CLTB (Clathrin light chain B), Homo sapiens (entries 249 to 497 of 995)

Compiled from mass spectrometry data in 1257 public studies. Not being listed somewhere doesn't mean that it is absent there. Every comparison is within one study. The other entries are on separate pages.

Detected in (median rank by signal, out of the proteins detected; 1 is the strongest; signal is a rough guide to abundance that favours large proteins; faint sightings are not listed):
pericytes (Homo sapiens with Severe acute respiratory syndrome coronavirus 2); no. 1300 of 6500 (1 study)
prostate cancer cells; no. 1300 of 7100 (3 studies, 1100 to 1300)
LS180 cells; no. 1600 of 11000 (1 study)
KMS-34 cells; no. 1100 of 4700 (1 study)
AMO-1 cells; no. 990 of 3900 (2 studies, 830 to 1200)
bone marrow mesenchymal stem cells; no. 660 of 1700 (1 study)
coronary artery endothelial cells; no. 1100 of 4700 (3 studies, 500 to 1800)
Huh7 cells; no. 1300 of 7000 (12 studies, middle half 1000 to 2200)
Hep3B2.1-7 cells; no. 1300 of 6600 (1 study)
pancreatic ductal adenocarcinoma cells; no. 610 of 1400 (1 study)
skin-derived mast cells; no. 1000 of 4100 (1 study)
oral squamous cell carcinoma; no. 1100 of 4600 (1 study)
cortical organoids; no. 1100 of 4900 (3 studies, 670 to 1400)
brown adipocytes; no. 890 of 3100 (1 study)
HPAF-II cells; no. 990 of 3800 (2 studies, 950 to 1000)
chorionic villus; no. 420 of 680 (1 study)
umbilical vein endothelial cells; no. 1000 of 4100 (6 studies, 750 to 2400)
A549 cells (Homo sapiens with Severe acute respiratory syndrome coronavirus 2); no. 1100 of 4500 (3 studies, 810 to 1300)
MRC-5 cells; no. 1100 of 4700 (2 studies, 770 to 1500)
esophageal epithelium; no. 820 of 2500 (1 study)
mitral valve; no. 710 of 1900 (2 studies, 280 to 1100)
MDA-MB-231 cells; no. 1100 of 4200 (37 studies, middle half 620 to 1500)
T-REx-293 cells; no. 1600 of 8900 (1 study)
monocyte-derived dendritic cells; no. 760 of 2100 (1 study)
blood platelets; no. 830 of 2600 (4 studies, 800 to 1500)
fibroblastic foci; no. 740 of 2000 (2 studies, 630 to 840)
foreskin fibroblasts; no. 900 of 3000 (3 studies, 720 to 1100)
prostate; no. 1100 of 4700 (2 studies, 970 to 1300)
placenta; no. 660 of 1600 (3 studies, 220 to 1400)
cardiac organoids; no. 1200 of 5200 (2 studies, 1100 to 1200)
SaOS-2 cells; no. 1200 of 5400 (2 studies, 470 to 2000)
ovarian tumor; no. 1400 of 7300 (3 studies, 720 to 1600)
pleura; no. 1200 of 5500 (1 study)
breast cell lines; no. 810 of 2300 (1 study)
SNU-C5 cells (Homo sapiens with Escherichia coli); no. 1600 of 9100 (1 study)
skin dermal-epidermal junction; no. 510 of 920 (1 study)
HFF-1 cells (Homo sapiens with Monkeypox virus); no. 920 of 3000 (1 study)
SNU-C5 cells; no. 1500 of 8000 (1 study)
MM.1S cells; no. 1300 of 5600 (8 studies, middle half 880 to 1900)
pericytes; no. 1400 of 6500 (1 study)
SEM cells; no. 1500 of 8100 (1 study)
exocrine pancreas; no. 1300 of 5800 (2 studies, 750 to 1800)
A431/CCKBR cells; no. 1000 of 3500 (1 study)
A549 cells; no. 1300 of 6200 (28 studies, middle half 990 to 2200)
KURAMOCHI cells; no. 1200 of 5100 (1 study)
THP-1 macrophages; no. 1200 of 4800 (9 studies, middle half 1100 to 1600)
neutrophils; no. 950 of 3100 (4 studies, 480 to 1900)
MEG-01 cells; no. 1500 of 7300 (2 studies, 1100 to 1800)
placental villi (Homo sapiens with Zika virus); no. 970 of 3200 (1 study)
SW48 cells; no. 1000 of 3400 (1 study)
Caco-2 cells; no. 1300 of 6000 (4 studies, 800 to 1600)
gingival crevicular fluid (Homo sapiens with microbial community); no. 850 of 2500 (1 study)
SK-MEL-239 cells; no. 1200 of 4700 (1 study)
SUP-T1 cells; no. 890 of 2700 (2 studies, 780 to 1000)
ileum; no. 1000 of 3500 (1 study)
breast tumor; no. 1100 of 4400 (6 studies, 860 to 1300)
OMM2.3 cells; no. 990 of 3300 (1 study)
HEK293 cells; no. 1300 of 6100 (43 studies, middle half 1200 to 1900)
PL45 cells; no. 860 of 2500 (1 study)
kidney tubules; no. 1200 of 5000 (1 study)
colon mucosa; no. 1100 of 3700 (4 studies, 790 to 2100)
WM239A cells; no. 1500 of 7200 (1 study)
MIA PaCa-2 cells; no. 1300 of 5200 (12 studies, middle half 950 to 1700)
THP-1 cells (Homo sapiens with Semliki Forest virus); no. 1200 of 4900 (1 study)
sonicate fluid; no. 560 of 1000 (1 study)
AGS cells; no. 1300 of 5300 (3 studies, 330 to 1400)
choroid plexus organoids; no. 1400 of 6300 (1 study)
RCC4 cells; no. 1400 of 6300 (1 study)
neuroblastoma cells; no. 850 of 2300 (2 studies, 380 to 1300)
craniopharyngioma; no. 1100 of 3600 (1 study)
neural progenitor cells; no. 1400 of 6500 (4 studies, 360 to 2200)
monocyte-derived mature dendritic cells; no. 1100 of 3900 (1 study)
NALM-6 cells; no. 1600 of 8100 (1 study)
mural thrombus; no. 750 of 1700 (1 study)
THP-1 macrophages (Homo sapiens with Vaccinia virus); no. 1500 of 7200 (1 study)
urinary bladder; no. 1200 of 4600 (1 study)
HCT-15 cells; no. 1400 of 5900 (2 studies, 210 to 2500)
SK-BR-3 cells; no. 1300 of 5600 (3 studies, 250 to 3700)
iPSC-derived cardiomyocytes; no. 1200 of 4600 (6 studies, 650 to 3000)
Ewing sarcoma cells; no. 1500 of 7300 (1 study)
ascending colon; no. 860 of 2300 (1 study)
KM12C cells; no. 1500 of 6800 (1 study)
exocrine pancreas parenchyma; no. 900 of 2500 (1 study)
PNT1A cells; no. 1300 of 5300 (1 study)
BT-549 cells; no. 1500 of 7000 (3 studies, 940 to 1600)
A375 cells; no. 1400 of 5800 (15 studies, middle half 1300 to 1900)
JeKo-1 cells; no. 1400 of 5500 (1 study)
monocyte-derived mature dendritic cells (Homo sapiens with Human alphaherpesvirus 1); no. 1100 of 3900 (1 study)
LM3 cells; no. 1300 of 5300 (1 study)
visceral adipose tissue; no. 870 of 2300 (3 studies, 730 to 1200)
aortic smooth muscle cells; no. 1300 of 5300 (1 study)
pancreas; no. 1100 of 3600 (6 studies, 850 to 1400)
monocyte-derived mature dendritic cells (Homo sapiens with Human alphaherpesvirus 2); no. 1200 of 3900 (1 study)
Tig120 fibroblasts; no. 1100 of 3500 (1 study)
OE33 cells; no. 1400 of 5500 (1 study)
SKOV3-IP1 cells; no. 1500 of 6300 (1 study)
HCC1937 cells; no. 1200 of 4100 (1 study)
K562 cells; no. 1500 of 6200 (19 studies, middle half 1300 to 2000)
HFF-1 cells (Homo sapiens with Human betaherpesvirus 5); no. 1300 of 5100 (1 study)
CFPAC-1 cells; no. 870 of 2200 (2 studies, 810 to 930)
SIG-M5 cells; no. 1400 of 5800 (1 study)
NCI-H1568 cells; no. 1600 of 7200 (1 study)
reticulocytes; no. 640 of 1200 (1 study)
platelets; no. 1100 of 3500 (5 studies, 530 to 1400)
bone marrow mesenchymal progenitor cells; no. 1100 of 3500 (1 study)
myoblasts; no. 970 of 2700 (2 studies, 690 to 1200)
circulating osteoprogenitor cells; no. 1000 of 2900 (1 study)
pancreatic stellate cells; no. 960 of 2600 (2 studies, 340 to 1600)
adipose-derived stem cells; no. 1000 of 3100 (1 study)
iPSC-derived macrophages; no. 1400 of 5300 (3 studies, 1100 to 2800)
A2780 cells; no. 1600 of 7300 (3 studies, 1200 to 2100)
coronary artery; no. 560 of 880 (1 study)
SW1990 cells; no. 1600 of 7000 (1 study)
MCF7-TR cells; no. 680 of 1300 (1 study)
SK-N-SH cells (Homo sapiens with Severe acute respiratory syndrome coronavirus 2); no. 1300 of 4600 (1 study)
HFF-1 cells; no. 1300 of 4700 (4 studies, 500 to 1600)
HEK293T cells; no. 1400 of 5400 (39 studies, middle half 1000 to 2000)
MelJuSo cells; no. 1400 of 5000 (2 studies, 1200 to 1500)
mature monocyte-derived dendritic cells; no. 1200 of 3800 (1 study)
EGI-1 cells; no. 1500 of 5800 (1 study)
ovarian clear cell carcinoma cells; no. 1500 of 6100 (1 study)
high-grade glioma; no. 1100 of 3500 (2 studies, 730 to 1500)
BLM cells; no. 1700 of 7700 (1 study)
SUIT-2 cells; no. 930 of 2300 (2 studies, 810 to 1000)
CD34+ hematopoietic stem/progenitor cells; no. 1600 of 7000 (1 study)
Burkitt lymphoma tumor; no. 1300 of 4900 (1 study)
colon organoids; no. 1300 of 4800 (2 studies, 900 to 1800)
kidney; no. 1100 of 3000 (7 studies, 130 to 1700)
enteroids; no. 1500 of 6300 (1 study)
HAP1 cells; no. 1600 of 7100 (8 studies, middle half 1200 to 2600)
SK-MEL-147 cells; no. 1700 of 8000 (1 study)
epithelial cells; no. 1000 of 2900 (1 study)
distal colon; no. 770 of 1600 (1 study)
KG-1a cells; no. 1500 of 6000 (1 study)
U937 cells; no. 1400 of 5400 (6 studies, 920 to 2000)
Jurkat cells; no. 1500 of 5900 (18 studies, middle half 1300 to 2200)
HMy2.C1R cells; no. 1700 of 7700 (1 study)
iPSC-derived neural cells; no. 1800 of 8300 (1 study)
mature monocyte-derived dendritic cells (Homo sapiens with human herpesvirus 2); no. 1200 of 3800 (1 study)
SW480 cells; no. 1600 of 6700 (8 studies, middle half 950 to 1800)
umbilical cord blood; no. 920 of 2200 (1 study)
U2OS cells; no. 1500 of 5900 (16 studies, middle half 1400 to 1700)
skeletal muscle fibers; no. 930 of 2200 (5 studies, 690 to 1500)
QBI-293 cells; no. 1700 of 7000 (1 study)
HT-1080 cells; no. 1400 of 5000 (5 studies, 1400 to 2400)
heart left ventricle; no. 1100 of 3100 (3 studies, 1000 to 1500)
adipose tissue mast cells; no. 1100 of 3000 (1 study)
mature monocyte-derived dendritic cells (Homo sapiens with human herpesvirus 1); no. 1200 of 3800 (1 study)
OCI-Ly1 cells; no. 1800 of 7900 (1 study)
gingiva; no. 760 of 1400 (1 study)
SK-OV-3 cells; no. 1100 of 2800 (4 studies, 530 to 1500)
HUVEC-CS cells; no. 1600 of 5900 (1 study)
vertebra; no. 1500 of 5700 (1 study)
skull; no. 1500 of 5100 (1 study)
proximal colon; no. 800 of 1600 (1 study)
differentiated neurons; no. 1200 of 3200 (1 study)
naive T cells; no. 1500 of 5400 (1 study)
KM12SM cells; no. 1700 of 6700 (1 study)
limbal epithelial stem cells; no. 1300 of 4100 (1 study)
SGBS preadipocytes; no. 1000 of 2600 (1 study)
MV4-11 cells; no. 1600 of 6300 (6 studies, 580 to 2800)
HPNE cells; no. 1400 of 4900 (1 study)
EA.hy926 cells; no. 1800 of 7900 (2 studies, 1500 to 2100)
OCI-AML3 cells; no. 1300 of 4300 (3 studies, 920 to 1800)
LNCaP cells; no. 1600 of 6000 (7 studies, 640 to 2700)
HK-2 cells (Homo sapiens with Severe acute respiratory syndrome coronavirus 2); no. 1300 of 4300 (1 study)
ML-2 cells; no. 1600 of 5800 (1 study)
PL-21 cells; no. 1600 of 5700 (1 study)
ReN-derived astrocytes; no. 990 of 2300 (1 study)
ovarian carcinoma; no. 1400 of 4400 (1 study)
Caco-2 cells (Homo sapiens with Severe acute respiratory syndrome coronavirus 2); no. 1500 of 5100 (4 studies, 1300 to 1700)
nasal mucosa; no. 1300 of 4000 (1 study)
medulloblastoma tumor; no. 1900 of 8300 (1 study)
fibroblasts (Homo sapiens with human cytomegalovirus); no. 1700 of 6600 (1 study)
LX-2 cells; no. 1800 of 7300 (2 studies, 1700 to 1900)
Merkel cell carcinoma xenograft tumor (Homo sapiens with Mus musculus); no. 2200 of 11000 (1 study)
olfactory bulb; no. 1200 of 3000 (2 studies, 670 to 1600)
jejunal enteroids; no. 1700 of 6700 (1 study)
CD8+ CAR-T cells; no. 1700 of 6400 (1 study)
H1792 cells; no. 1100 of 2900 (1 study)
skin mast cells; no. 1100 of 2900 (1 study)
UM-UC-3 cells; no. 1500 of 5200 (1 study)
22Rv1 cells; no. 1500 of 5100 (8 studies, middle half 780 to 1700)
SK-HEP-1 cells; no. 1300 of 3600 (1 study)
tear fluid and conjunctival cells; no. 700 of 1100 (1 study)
SUM159PT cells; no. 1600 of 6000 (4 studies, 1000 to 2300)
urothelial cells (Homo sapiens with BK polyomavirus); no. 1800 of 7500 (1 study)
Mono-Mac-6 cells; no. 1600 of 6000 (1 study)
blood neutrophils; no. 1300 of 3800 (9 studies, middle half 1100 to 1400)
memory T cells; no. 1600 of 5500 (1 study)
oocytes; no. 930 of 1900 (1 study)
H1688 cells; no. 990 of 2200 (1 study)
granulosa cells; no. 1300 of 4000 (4 studies, 750 to 1700)
urothelial cells; no. 1800 of 7500 (1 study)
hepatocytes; no. 1300 of 3500 (7 studies, 960 to 1600)
monocyte-derived macrophages; no. 1400 of 4300 (9 studies, middle half 900 to 1500)
ocular surface; no. 850 of 1600 (1 study)
endometrium; no. 1300 of 4000 (1 study)
IGROV1 cells; no. 1500 of 5200 (1 study)
MOLM-13 cells; no. 1900 of 7600 (2 studies, 1600 to 2100)
iPSC-derived neuronal cells; no. 1900 of 7600 (1 study)
muscle-tendon tissue; no. 1200 of 3000 (1 study)
JHOC-5 cells; no. 1800 of 6900 (2 studies, 1600 to 1900)
THP-1 cells; no. 1500 of 4600 (16 studies, middle half 1300 to 1900)
anterior lens capsule; no. 1600 of 5500 (1 study)
hepatocyte spheroids; no. 1300 of 3400 (2 studies, 1200 to 1300)
mature scar; no. 810 of 1400 (1 study)
KGN cells; no. 1400 of 4100 (3 studies, 1200 to 1500)
MDA-MB-436 cells; no. 880 of 1600 (1 study)
RPTEC/TERT1 cells; no. 1400 of 4000 (1 study)
fibroblasts (Homo sapiens with Human betaherpesvirus 5); no. 1800 of 6900 (1 study)
lung alveoli; no. 890 of 1700 (1 study)
CD4+CCR6+ T cells; no. 1500 of 5000 (1 study)
BT-474 cells; no. 1700 of 6100 (3 studies, 560 to 3500)
breast; no. 1400 of 4200 (4 studies, 1100 to 1500)
Kasumi-1 cells; no. 1500 of 4500 (3 studies, 1300 to 2300)
A549-hACE2 cells (Homo sapiens with Severe acute respiratory syndrome coronavirus 2); no. 1800 of 6700 (1 study)
colorectal cancer organoids; no. 1700 of 6300 (2 studies, 1600 to 1900)
Capan-2 cells; no. 1100 of 2400 (3 studies, 780 to 1100)
spleen; no. 1200 of 3200 (1 study)
GSC456 glioblastoma stem cells; no. 1800 of 7000 (1 study)
GP2d cells; no. 1700 of 6200 (1 study)
T47D cells; no. 1300 of 3700 (6 studies, 410 to 1900)
meibomian gland carcinoma cells; no. 1400 of 3800 (1 study)
tear fluid; no. 1200 of 3100 (4 studies, 980 to 1800)
hTERT RPE-1 cells; no. 1900 of 7100 (3 studies, 1100 to 2900)
induced regulatory T cells; no. 1300 of 3500 (1 study)
A549-hACE2 cells; no. 1800 of 6700 (1 study)
thymus; no. 1200 of 3100 (1 study)
HEK293T cells (Homo sapiens with Severe acute respiratory syndrome coronavirus 2); no. 1600 of 5200 (1 study)
ABC-1 cells; no. 1300 of 3300 (1 study)
patient-derived tumoroids; no. 1800 of 6600 (1 study)
LS174T cells; no. 1300 of 3500 (1 study)
Huh7 cells (Homo sapiens with Zika virus); no. 960 of 1800 (1 study)
RS4;11 cells; no. 1700 of 5800 (1 study)
cancer-associated fibroblasts; no. 1800 of 6700 (2 studies, 1800 to 1900)
DAOY cells; no. 1700 of 5900 (2 studies, 880 to 2600)
thyroid; no. 1000 of 2100 (2 studies)
HFFF-TERT fibroblasts (Homo sapiens with Human betaherpesvirus 5); no. 1900 of 7000 (2 studies, 1500 to 2300)
colorectal tumor; no. 1400 of 4000 (5 studies, 1000 to 2900)
UT-7 cells; no. 1700 of 5900 (1 study)
liver spheroids; no. 1800 of 5900 (1 study)
CD4+ CAR-T cells; no. 1600 of 5100 (1 study)
neuroepithelial stem cells; no. 1300 of 3200 (1 study)
A549-ACE2 cells (Homo sapiens with Severe acute respiratory syndrome-related coronavirus); no. 1700 of 5700 (1 study)
HCT116 cells; no. 1700 of 5400 (27 studies, middle half 1400 to 2100)
Hs 578T cells; no. 1700 of 5600 (2 studies, 1000 to 2400)
lentoid bodies; no. 2200 of 8700 (1 study)
metastatic pancreatic ductal adenocarcinoma tumor; no. 1900 of 7000 (1 study)